== YRA2 (RNA annealing protein YRA2), Saccharomyces cerevisiae ==

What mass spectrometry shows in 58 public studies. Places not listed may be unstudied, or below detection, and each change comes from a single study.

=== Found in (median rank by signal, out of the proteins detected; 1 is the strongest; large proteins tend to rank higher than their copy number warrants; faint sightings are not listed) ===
• cultured cells	no. 1500 of 3500 (53 studies, middle half 1100 to 1700)
• colonies	no. 1300 of 2500 (1 study)
• meiotic cells	no. 1600 of 2600 (1 study)

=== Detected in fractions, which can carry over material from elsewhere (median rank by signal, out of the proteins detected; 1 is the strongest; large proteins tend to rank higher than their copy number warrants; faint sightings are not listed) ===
• cultured cells, 78,000 g pellet	no. 720 of 2800 (1 study)

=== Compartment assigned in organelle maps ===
• nucleus	yeast cells

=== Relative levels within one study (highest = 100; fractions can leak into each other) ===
• fractions of cultured cells: 78,000 g pellet 100, cytosol 48, 24,000 g pellet 43, 1,000 g pellet 31, down to 6,000 g pellet 24

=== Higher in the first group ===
• Saccharomyces cerevisiae chemostat cultures at dilution rate 0.2 per hour; nitrogen limitation (C/N 50) vs carbon limitation: 1.5-fold (n=2)

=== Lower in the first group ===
• Saccharomyces cerevisiae BY4741 yeast cells; spe1 deletion vs wild type, both under 6 h nitrogen starvation: 1.6-fold (n=4)

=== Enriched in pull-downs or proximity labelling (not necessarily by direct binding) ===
• pull-downs with DNA baits from soluble protein extracts of wild-type Saccharomyces cerevisiae cells; telomeric DNA bait vs control DNA bait pull-down: 3.6-fold (n=4)
• streptavidin pull-downs from biotin-labelled Saccharomyces cerevisiae cells treated with rapamycin (200 ng/ml, 30 min); TurboID-V5-Rts3 vs TurboID-V5-Envy: 2.9-fold (n=3)
• streptavidin pull-downs from biotin-labelled Saccharomyces cerevisiae cells treated with rapamycin (200 ng/ml, 30 min); TurboID-V5-Rts3 vs NLS-TurboID-V5-Envy: 2.4-fold (n=3)

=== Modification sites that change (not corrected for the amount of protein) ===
• S49 phosphorylation (P36036): Saccharomyces cerevisiae wild-type cells grown in synthetic dextrose complete medium; nitrogen starvation vs exponential growth, wild type: 2.3-fold higher (n=6)